**SETD3 – Protein-histidine N-methyltransferase in Chlorocebus sabaeus**

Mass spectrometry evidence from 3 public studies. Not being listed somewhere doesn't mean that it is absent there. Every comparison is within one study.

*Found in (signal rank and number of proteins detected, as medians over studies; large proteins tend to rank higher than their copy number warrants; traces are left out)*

- Vero E6 cells (Chlorocebus sabaeus with Severe acute respiratory syndrome coronavirus 2)	#1700 of 4300 (2 studies, 940 to 2400)
- Vero E6 cells	#1600 of 4000 (1 study)
- COS-7 cells	#3400 of 7900 (1 study)